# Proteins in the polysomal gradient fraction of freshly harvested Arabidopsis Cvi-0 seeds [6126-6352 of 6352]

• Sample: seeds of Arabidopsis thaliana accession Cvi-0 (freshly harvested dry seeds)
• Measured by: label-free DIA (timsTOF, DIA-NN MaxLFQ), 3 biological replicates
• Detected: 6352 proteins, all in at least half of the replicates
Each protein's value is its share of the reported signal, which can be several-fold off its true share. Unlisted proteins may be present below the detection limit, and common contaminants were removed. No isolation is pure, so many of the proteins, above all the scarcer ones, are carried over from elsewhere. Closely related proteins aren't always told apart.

| symbol | accession | protein name | amount (ppm) | annotated in |
| --- | --- | --- | --- | --- |
| At1g75670 | Q8H1F8 | DNA-directed RNA polymerase subunit | 2.4 |  |
| F18P9_110 | Q9M1L0 | AT3g42950/F18P9_110 | 2.4 |  |
| WIT1 | Q8L7E5 | WPP domain-interacting tail-anchored protein 1 | 2.4 | nucleus |
| RAD4 | Q8W489 | DNA repair protein RAD4 | 2.4 | nucleus |
| MTERF12 | F4JK28 | Mitochondrial transcription termination factor family protein | 2.4 |  |
| THO6 | Q8L4M1 | THO complex subunit 6 | 2.4 | nucleus |
| gpmA2 | F4I8M8 | 2,3-bisphosphoglycerate-dependent phosphoglycerate mutase 2 | 2.4 | plastid and chloroplast |
| ICP55 | F4HZG9 | Intermediate cleaving peptidase 55, mitochondrial | 2.4 | mitochondrion and nucleus |
| CAMTA6 | Q9LSP8 | Calmodulin-binding transcription activator 6 | 2.4 | nucleus |
| At5g51140 | Q9LU60 | RNA pseudouridine synthase 7 | 2.4 |  |
| CESA3 | Q941L0 | Cellulose synthase A catalytic subunit 3 [UDP-forming] | 2.4 | cell membrane and Golgi |
| F28J15.5 | Q9C7D5 | DNA binding protein | 2.4 |  |
| At1g77220 | Q94CA0 | Protein LAZ1 homolog 1 | 2.3 | membrane |
| PCO1 | Q9LXG9 | Plant cysteine oxidase 1 | 2.3 | nucleus and cytoplasm |
| CaMKMT | F4JNX3 | Calmodulin-lysine N-methyltransferase | 2.3 | cytoplasm and nucleus |
| At3g03560 | F4J152 | Uncharacterized protein | 2.3 |  |
| PGM48 | Q9LSC4 | Plastoglobule-localized metallopeptidase 48, chloroplastic | 2.3 | plastid and chloroplast |
| MORF3 | Q84JZ6 | Multiple organellar RNA editing factor 3, mitochondrial | 2.3 | mitochondrion |
| At2g31710 | Q9SIN7 | Vacuolar ATPase assembly integral membrane protein VMA21 homolog | 2.3 |  |
| At5g60050 | Q9LVG9 | BTB/POZ domain-containing protein At5g60050 | 2.3 |  |
| At2g19160 | Q8W460 | At2g19160 | 2.3 |  |
| HEMB1 | Q9SFH9 | Delta-aminolevulinic acid dehydratase 1, chloroplastic | 2.3 | plastid and chloroplast |
| At5g12320 | Q8GWI1 | Ankyrin repeat family protein | 2.3 |  |
| At2g30600/At2g30610 | Q8LEV3 | BTB/POZ domain-containing protein At2g30600 | 2.3 |  |
| PAL1 | P35510 | Phenylalanine ammonia-lyase 1 | 2.3 | cytoplasm |
| WAPL1 | F4I7C7 | Wings apart-like protein 1 | 2.3 | nucleus and chromosome |
| CPK32 | Q6NLQ6 | Calcium-dependent protein kinase 32 | 2.3 | nucleus and membrane |
| At4g31240 | Q8VZQ0 | Probable nucleoredoxin 3 | 2.3 |  |
| HOL3 | Q6AWU6 | Probable thiol methyltransferase 2 | 2.3 |  |
| At2g46260/POB1 | O82343 | BTB/POZ domain-containing protein At2g46260 | 2.3 |  |
| ABCC9 | Q9M1C7 | ABC transporter C family member 9 | 2.3 | membrane |
| At5g11550 | Q9LYD7 | ARM repeat superfamily protein | 2.2 |  |
| ENGASE1 | F4JZC2 | Cytosolic endo-beta-N-acetylglucosaminidase 1 | 2.2 | cytoplasm and cytosol |
| At1g71070 | Q9C9A1 | At1g71070/F23N20_6 | 2.2 |  |
| SCL14 | Q9XE58 | Scarecrow-like protein 14 | 2.2 | nucleus |
| At4g22350 | F4JL64 | Ubiquitin C-terminal hydrolases superfamily protein | 2.2 |  |
| ALB3 | Q8LBP4 | Inner membrane protein ALBINO3, chloroplastic | 2.2 | plastid and chloroplast |
| At5g65240 | C0LGX1 | Probable LRR receptor-like serine/threonine-protein kinase At5g65240 | 2.2 | cell membrane |
| At1g05910 | F4IAE9 | ATPase family AAA domain-containing protein At1g05910 | 2.2 |  |
| GMT1 | Q9LY62 | Glycosylinositol phosphorylceramide mannosyl transferase 1 | 2.2 | Golgi |
| CLC-F | Q8RXR2 | Chloride channel protein CLC-f | 2.2 | membrane |
| HSPRO2 | O04203 | Nematode resistance protein-like HSPRO2 | 2.2 | cytoplasm |
| At3g47890 | F4JCR1 | Ubiquitin carboxyl-terminal hydrolase-related protein | 2.2 |  |
| RFS5 | Q9FND9 | Probable galactinol--sucrose galactosyltransferase 5 | 2.2 |  |
| At3g54130 | Q9M391 | Ataxin-3 homolog | 2.2 | nucleus |
| DL4535W | Q94AX0 | AT4g17010/dl4535w | 2.2 |  |
| ATML1/PDF2 | Q8RWU4 | Homeobox-leucine zipper protein MERISTEM L1 | 2.1 | nucleus |
| YUP8H12R.36 | Q8GYQ9 | Enhancer of polycomb-like protein | 2.1 |  |
| IMPA3 | O04294 | Importin subunit alpha-3 | 2.1 | nucleus |
| At1g72090 | Q9C7H2 | Threonylcarbamoyladenosine tRNA methylthiotransferase | 2.1 |  |
| NRPC7 | Q9M9Y6 | DNA-directed RNA polymerase subunit | 2.1 |  |
| TRZ3 | Q8VYS2 | tRNase Z TRZ3, mitochondrial | 2.1 | mitochondrion and nucleus |
| 2-OXOGLUTARATE | Q9LJ65 | 2-oxoglutarate (2OG) and Fe(II)-dependent oxygenase superfamily protein | 2.1 |  |
| At5g45170 | Q6NMA9 | At5g45170 | 2.1 |  |
| AUG4 | Q8GYM3 | AUGMIN subunit 4 | 2.1 | cytoplasm and cytoskeleton |
| At3g28460 | Q9LSI8 | Methyltransferase | 2.1 |  |
| At1g63850 | Q9CAJ9 | BTB/POZ domain-containing protein At1g63850 | 2.1 |  |
| At3g07810 | F4JFN7 | RNA-binding (RRM/RBD/RNP motifs) family protein | 2.1 |  |
| SR34 | O22315 | Serine/arginine-rich-splicing factor SR34 | 2.1 | nucleus and nucleoplasm |
| CPK12 | Q42396 | Calcium-dependent protein kinase 12 | 2.1 |  |
| TON1A | Q9FQ25 | Protein TONNEAU 1a | 2.1 | cytoplasm and cytoskeleton |
| GER1 | O49213 | GDP-L-fucose synthase 1 | 2.1 |  |
| SDE3 | Q8GYD9 | Probable RNA helicase SDE3 | 2.1 | cytoplasm |
| PAP20 | Q9LXI7 | Probable purple acid phosphatase 20 | 2.1 | secreted |
| At2g16760 | Q9SLE2 | Calcium-dependent phosphotriesterase superfamily protein | 2.1 |  |
| CYP71B11 | P58049 | Cytochrome P450 71B11 | 2.1 | membrane |
| At1g76020 | A0JQ12 | At1g76020 | 2.1 |  |
| At1g20770 | Q9LM77 | Vacuolar ATPase assembly protein VMA22 | 2.1 |  |
| ARI7 | Q84RR0 | Probable E3 ubiquitin-protein ligase ARI7 | 2.1 |  |
| At5g47430 | B9DFV2 | E3 ubiquitin ligase PQT3-like | 2.1 | nucleus |
| EMB1974 | F4JD91 | NHL domain-containing protein | 2.1 |  |
| XTH32 | Q9SJL9 | Probable xyloglucan endotransglucosylase/hydrolase protein 32 | 2.1 | secreted and cell wall |
| At2g04865 | F4IFD0 | Protein MAIN-LIKE 2 | 2.1 | nucleus |
| ABIL1 | Q8S8M5 | Protein ABIL1 | 2 | cytoplasm and cytoskeleton |
| ETR1 | P49333 | Ethylene receptor 1 | 2 | endoplasmic reticulum |
| ESMD1 | Q9ZVF7 | Protein ESMERALDA 1 | 2 | Golgi |
| TADA | Q9S7I0 | tRNA(adenine(34)) deaminase, chloroplastic | 2 | plastid and chloroplast |
| PIP5K7 | Q9SUI2 | Phosphatidylinositol 4-phosphate 5-kinase 7 | 2 |  |
| POLD3 | Q9SYL7 | DNA polymerase delta subunit 3 | 2 |  |
| KIN7K | F4J8L3 | Kinesin-like protein KIN-7K, chloroplastic | 2 | plastid and chloroplast |
| At2g25530 | Q9SKJ6 | AFG1-like ATPase family protein | 2 |  |
| CDSP32 | Q9SGS4 | Thioredoxin-like protein CDSP32, chloroplastic | 2 | plastid and chloroplast |
| At1g44920 | Q9LPD7 | T12C22.21 protein | 2 |  |
| ACS10 | Q9LQ10 | Probable aminotransferase ACS10 | 2 |  |
| OSCA1.2 | Q5XEZ5 | Hyperosmolality-gated Ca2+ permeable channel 1.2 | 2 | membrane |
| At3g16760 | Q6NMH5 | At3g16760 | 2 |  |
| At4g31890 | Q9SZ56 | ARM repeat superfamily protein | 2 |  |
| WRKY4 | Q9XI90 | Probable WRKY transcription factor 4 | 2 | nucleus |
| SAC3B | F4JAU2 | SAC3 family protein B | 2 | nucleus |
| At1g70160 | Q9C5K0 | Zinc finger MYND domain protein | 1.9 |  |
| IMPL1 | Q94F00 | Phosphatase IMPL1, chloroplastic | 1.9 | plastid and chloroplast |
| At3g03040 | Q9LDJ9 | F-box protein At3g03040 | 1.9 |  |
| PCP1 | Q8L403 | WD repeat protein | 1.9 |  |
| At4g13710 | Q944R1 | Probable pectate lyase 15 | 1.9 |  |
| At1g73170 | A0A1P8AWP1 | P-loop containing nucleoside triphosphate hydrolases superfamily protein | 1.9 |  |
| SPHK1 | Q8L7L1 | Sphingosine kinase 1 | 1.9 | vacuole |
| At2g40770 | F4II36 | RING-finger, DEAD-like helicase, PHD and SNF2 domain-containing protein | 1.9 |  |
| At5g16040 | Q9LFS0 | At5g16040 | 1.9 |  |
| CDC25 | Q8GY31 | Dual specificity phosphatase Cdc25 | 1.9 | nucleus |
| RRP7 | A0A1P8BGF0 | Ribosomal RNA-processing 7 protein | 1.9 |  |
| HTD1 | Q9ZUN8 | Protein HEAT STRESS TOLERANT DWD 1 | 1.9 |  |
| At1g11390 | F4I8V6 | Protein kinase superfamily protein | 1.9 |  |
| MAGL15 | A0A1P8B9I4 | Alpha/beta-Hydrolases superfamily protein | 1.9 |  |
| At2g40090 | O04212 | Putative ABC1 protein At2g40090 | 1.9 |  |
| MXC9.18 | F4JZH9 | Las1-like family protein | 1.8 |  |
| At3g44620 | F4J355 | acid phosphatase | 1.8 |  |
| At5g22040 | Q9C584 | At5g22040 | 1.8 |  |
| SNAP33 | Q9S7P9 | SNAP25 homologous protein SNAP33 | 1.8 | membrane |
| ABCG4 | Q9SW08 | ABC transporter G family member 4 | 1.8 | membrane |
| At3g48540 | Q1PEH3 | dCMP deaminase | 1.8 |  |
| At5g17570 | A2RVM4 | At5g17570 | 1.8 |  |
| GRIK2 | Q5HZ38 | Serine/threonine-protein kinase GRIK2 | 1.8 |  |
| RAF1.2 | Q9SR19 | Rubisco accumulation factor 1.2, chloroplastic | 1.8 | plastid and chloroplast |
| At2g21590 | Q9SIK1 | Probable glucose-1-phosphate adenylyltransferase large subunit, chloroplastic | 1.8 | plastid and chloroplast |
| ENY | Q9LVQ7 | Zinc finger protein ENHYDROUS | 1.8 | nucleus |
| At5g03430 | Q9LZE4 |  | 1.8 |  |
| At1g17220 | Q9SHI1 | Translation initiation factor IF-2, chloroplastic | 1.8 | plastid and chloroplast |
| XIW1 | Q9XI22 | Serine-threonine kinase receptor-associated protein | 1.8 |  |
| AMSH3 | Q5PNU3 | AMSH-like ubiquitin thioesterase 3 | 1.8 | membrane and cytoplasm |
| MEE40 | Q9LFF1 | Pentatricopeptide repeat-containing protein At3g53700, chloroplastic | 1.7 | plastid and chloroplast |
| ITN1 | Q9C7A2 | Ankyrin repeat-containing protein ITN1 | 1.7 | cell membrane |
| NF-YB11 | Q9ZQH2 | DNA polymerase II subunit B4 | 1.7 | nucleus |
| PLSP1 | Q8H0W1 | Chloroplast processing peptidase | 1.7 | plastid and chloroplast |
| PCP2 | Q9M9V4 | F6A14.6 protein | 1.7 |  |
| RABA2B | Q9LNW1 | Ras-related protein RABA2b | 1.7 | endosome membrane and Golgi |
| ARI5 | Q8L829 | Probable E3 ubiquitin-protein ligase ARI5 | 1.7 |  |
| MXC9.20 | Q6NQD2 | At5g12240 | 1.7 |  |
| BHLH140 | Q9M041 | Transcription factor bHLH140 | 1.7 | nucleus |
| CYP63 | Q9LY75 | Peptidyl-prolyl cis-trans isomerase CYP63 | 1.7 | nucleus and nucleoplasm |
| At3g19080 | A0A178V7N9 | SWIB complex BAF60b domain-containing protein | 1.7 |  |
| LA2 | Q0V7U7 | La protein 2 | 1.7 | nucleus and nucleoplasm |
| T21F11.5 | Q9M8M9 | Small ribosomal subunit protein uS15c | 1.7 |  |
| LDL3 | F4JLS1 | Lysine-specific histone demethylase 1 homolog 3 | 1.7 |  |
| RAF1.1 | Q9LKR8 | Rubisco accumulation factor 1.1, chloroplastic | 1.6 | plastid and chloroplast |
| At1g58060 | F4I9Q5 | DExH-box ATP-dependent RNA helicase DExH7, chloroplastic | 1.6 | plastid and chloroplast |
| M20 | Q9M9T9 | F6A14.21 protein | 1.6 |  |
| CLC-G | P60300 | Putative chloride channel-like protein CLC-g | 1.6 | membrane |
| MTG10.16 | F4K556 | Post-GPI attachment to proteins factor 3 | 1.6 |  |
| APC4 | O65418 | Anaphase-promoting complex subunit 4 | 1.6 | nucleus |
| SMC6B | Q9FII7 | Structural maintenance of chromosomes protein 6B | 1.6 | nucleus and chromosome |
| KDTA | Q8VZA5 | Probable 3-deoxy-D-manno-octulosonic acid transferase, mitochondrial | 1.6 | mitochondrion |
| PAP15 | Q9SFU3 | Purple acid phosphatase 15 | 1.6 | secreted |
| MTACP2 | O80800 | Acyl carrier protein 2, mitochondrial | 1.6 | mitochondrion |
| ATP23 | Q9SRP6 | Mitochondrial inner membrane protease ATP23 | 1.6 | mitochondrion |
| At4g32560 | Q94CB2 | Paramyosin-like protein | 1.6 |  |
| MAC12.8 | F4K5E2 | Nuclear factor kappa-B-binding protein | 1.6 |  |
| BTS | Q8LPQ5 | Zinc finger protein BRUTUS | 1.6 | membrane and nucleus |
| APY7 | F4JSH1 | Probable apyrase 7 | 1.6 | membrane |
| MKD15.6 | Q8RUI8 | C5orf35 | 1.6 |  |
| At1g74780 | Q9SSG2 | F25A4.25 protein | 1.6 |  |
| At4g10955 | Q680C0 | GDSL esterase/lipase At4g10955 | 1.6 |  |
| At3g01560 | F4J3J5 | Proline-rich receptor-like kinase, putative (DUF1421) | 1.6 |  |
| At4g32610 | Q0WTS1 | Copper ion binding protein | 1.6 |  |
| F24G16.250 | Q9M1X8 | Nucleic acid-binding, OB-fold-like protein | 1.6 |  |
| CKA2 | Q08466 | Casein kinase II subunit alpha-2 | 1.5 | nucleus and nucleolus |
| At1g21000 | Q93V70 | At1g21000/F9H16_1 | 1.5 |  |
| TOM20-4 | P82805 | Mitochondrial import receptor subunit TOM20-4 | 1.5 | mitochondrion |
| At2g45460 | F4IG63 | SMAD/FHA domain-containing protein | 1.5 |  |
| GGH2 | O65355 | Gamma-glutamyl hydrolase 2 | 1.5 | vacuole and secreted |
| At1g51310 | F4I824 | tRNA-5-taurinomethyluridine 2-sulfurtransferase | 1.5 |  |
| SULTR1;2 | Q9MAX3 | Sulfate transporter 1.2 | 1.5 | cell membrane |
| MEE14 | Q9XIM0 | CCG-binding protein 1 | 1.5 | nucleus and cytoplasm |
| TBL37 | O22960 | Protein trichome birefringence-like 37 | 1.5 | membrane |
| HDT1 | Q9FVE6 | Histone deacetylase HDT1 | 1.5 | nucleus and nucleolus |
| FPA | Q8LPQ9 | Flowering time control protein FPA | 1.4 | nucleus |
| AXY9 | Q9M9N9 | Protein ALTERED XYLOGLUCAN 9 | 1.4 | Golgi |
| At5g65840 | Q8L5Y8 | Thioredoxin superfamily protein | 1.4 |  |
| At5g38840 | Q0WW94 | Kanadaptin-like protein | 1.4 |  |
| LSM8 | Q8VYI0 | Sm-like protein LSM8 | 1.4 | nucleus |
| BHLH3 | O23487 | Transcription factor bHLH3 | 1.4 | nucleus |
| At3g17740 | Q9LSH4 | At3g17740 | 1.4 |  |
| VOZ2 | Q9SLB9 | Transcription factor VOZ2 | 1.4 | cytoplasm and nucleus |
| At1g28600 | Q94F40 | GDSL esterase/lipase At1g28600 | 1.4 | secreted |
| At2g15730 | Q6NM29 | At2g15730 | 1.3 |  |
| MBA10.15 | Q9LUF8 | Major facilitator superfamily protein | 1.3 |  |
| At2g01070 | F4IM73 | Lung seven transmembrane receptor family protein | 1.3 |  |
| UBA2B/UBA2A | O80678 | UBP1-associated protein 2B | 1.3 | nucleus |
| GGPPS1 | P34802 | Heterodimeric geranylgeranyl pyrophosphate synthase large subunit 1, chloroplastic | 1.3 | plastid and chloroplast |
| WLIM2B | Q9M047 | LIM domain-containing protein WLIM2b | 1.3 | cytoplasm and cytoskeleton |
| DGK7 | F4JQ95 | Diacylglycerol kinase 7 | 1.3 |  |
| ATL5 | Q9LZJ6 | RING-H2 finger protein ATL5 | 1.3 | membrane |
| At3g62310 | Q9LZQ9 | Probable pre-mRNA-splicing factor ATP-dependent RNA helicase DEAH2 | 1.2 |  |
| At1g14390 | Q9M9S4 | Probable LRR receptor-like serine/threonine-protein kinase At1g14390 | 1.2 | membrane |
| At5g10060 | Q8GUK8 | At5g10060 | 1.2 |  |
| DL3025C | F4JTW1 | Zinc ion binding protein | 1.2 |  |
| DL4450W | Q0WQ99 | Transmembrane protein | 1.2 |  |
| MBF1C | Q9LV58 | Multiprotein-bridging factor 1c | 1.2 | nucleus and nucleolus |
| At1g65010 | F4I8B9 | Putative WEB family protein At1g65010, chloroplastic | 1.2 | plastid and chloroplast |
| KIN14A | Q9LX99 | Kinesin-like protein KIN-14A | 1.2 | nucleus and cytoplasm |
| At5g65860 | Q2V2U9 | Protein arginine N-methyltransferase 2 | 1.2 |  |
| EBS | F4JL28 | Chromatin remodeling protein EBS | 1.2 | nucleus |
| ATGLSA1 | F4J6A8 | DnaJ and Myb-like DNA-binding domain-containing protein | 1.2 |  |
| STR4A | Q56XR7 | Rhodanese-like domain-containing protein 4A, chloroplastic | 1.2 | plastid and chloroplast |
| ICMEL1 | Q8VYP9 | Probable isoprenylcysteine alpha-carbonyl methylesterase ICMEL1 | 1.1 | endoplasmic reticulum and Golgi |
| DPB | Q9FNY2 | Transcription factor-like protein DPB | 1.1 | nucleus and cytoplasm |
| GNK | Q8LGE0 | N-acetyl-D-glucosamine kinase | 1.1 |  |
| At3g49725 | Q0WTB4 | GTP-binding protein At3g49725, chloroplastic | 1.1 | plastid and chloroplast |
| VFP5 | F4K0Q7 | Sequence-specific DNA binding transcription factor | 1.1 |  |
| NPF2.11 | Q9LV10 | Protein NRT1/ PTR FAMILY 2.11 | 1.1 | cell membrane |
| ERF1-2 | Q9LPV8 | Eukaryotic peptide chain release factor subunit 1-2 | 1 | cytoplasm |
| INDH | O49472 | Iron-sulfur protein required for NADH dehydrogenase, mitochondrial | 0.98 | mitochondrion |
| CKA1 | Q08467 | Casein kinase II subunit alpha-1 | 0.97 | nucleus and nucleolus |
| LCB2a | Q9LSZ9 | Long chain base biosynthesis protein 2a | 0.93 | endoplasmic reticulum |
| CYP21-2 | Q8L8W5 | Peptidyl-prolyl cis-trans isomerase CYP21-2 | 0.92 | endoplasmic reticulum |
| ATG5 | Q9FFI2 | Autophagy protein 5 | 0.9 | cytoplasm |
| Z97340.18 | Q940I8 | At4g16100 | 0.88 |  |
| TCX5 | Q9SZD1 | Protein tesmin/TSO1-like CXC 5 | 0.86 | nucleus |
| LTL1 | Q9M8Y5 | GDSL esterase/lipase LTL1 | 0.86 | secreted |
| LOG8 | Q84MC2 | Cytokinin riboside 5'-monophosphate phosphoribohydrolase LOG8 | 0.85 | cytoplasm and nucleus |
| At1g29220 | F4HZY1 | Transcriptional regulator family protein | 0.84 |  |
| HS1 | Q9LUV2 | Stress-response A/B barrel domain-containing protein HS1 | 0.77 |  |
| DJA4 | Q058J9 | At3g17830 | 0.76 |  |
| AHA3 | P20431 | ATPase 3, plasma membrane-type | 0.75 | cell membrane |
| At1g05120 | A0A1P8AWF9 | Helicase protein with RING/U-box domain-containing protein | 0.73 |  |
| At1g26740 | Q944L5 | Large ribosomal subunit protein bL32m | 0.72 |  |
| At3g13940 | Q9LVK6 | DNA binding / DNA-directed RNA polymerase | 0.7 |  |
| NUDT7 | Q9SU14 | Nudix hydrolase 7 | 0.69 | nucleus and cytoplasm |
| At4g39150 | Q9T024 | AT4g39150/T22F8_50 | 0.67 |  |
| At2g33630 | O22813 | At2g33630/F4P9.40 | 0.65 |  |
| BAC2 | Q9CA93 | Mitochondrial arginine transporter BAC2 | 0.64 | mitochondrion |
| KEA6 | B5X0N6 | K(+) efflux antiporter 6 | 0.61 | Golgi and prevacuolar compartment membrane |
| At3g01060 | Q8RWI4 | Lysine-tRNA ligase | 0.6 |  |
| RBL14 | Q8RXW0 | Rhomboid-like protein 14, mitochondrial | 0.5 | mitochondrion |
| At3g09960/RLPH2 | Q8LEC0 | Tyrosine-protein phosphatase At3g09960 | 0.5 | cytoplasm and cytosol |
| PUB46 | Q3E9F7 | Putative U-box domain-containing protein 46 | 0.49 |  |
| SOL1 | Q9M9H7 | Carboxypeptidase SOL1 | 0.49 | endosome membrane |
| At2g25740 | Q5E916 | Protein cereblon | 0.44 |  |